**Zymomonas mobilis tuf (Elongation factor Tu)**

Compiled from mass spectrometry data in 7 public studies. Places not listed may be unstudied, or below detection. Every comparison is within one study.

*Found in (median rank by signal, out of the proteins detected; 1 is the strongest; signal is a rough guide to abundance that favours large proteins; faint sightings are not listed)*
• cultured cells; #1 of 1500 (7 studies, 1 to 3)

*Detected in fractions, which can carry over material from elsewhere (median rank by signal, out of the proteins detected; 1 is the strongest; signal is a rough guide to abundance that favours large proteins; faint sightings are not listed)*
• cultured cells, culture medium; #5 of 1200 (1 study)

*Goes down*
• extracellular fraction (culture supernatant) of Zymomonas mobilis ZM4 expressing Caulobacter crescentus glycosyl hydrolase GH3; cellobiose-adapted growth vs glucose growth: 1.5× (n=3)
• extracellular fraction (culture supernatant) of Zymomonas mobilis ZM4 expressing Caulobacter crescentus glycosyl hydrolase GH3; sucrose-adapted growth vs glucose growth: 1.6× (n=3)
• Zymomonas mobilis ZM4 cells grown in minimal medium with glucose vs Zymomonas mobilis ZM4 cells grown in rich medium with glucose; minimal vs rich medium, anaerobic, growth phase: 1.5× (n=3)
• Zymomonas mobilis ZM4 cells grown in minimal medium with glucose vs Zymomonas mobilis ZM4 cells grown in rich medium with glucose; minimal vs rich medium, anaerobic, stationary phase: 1.6× (n=3)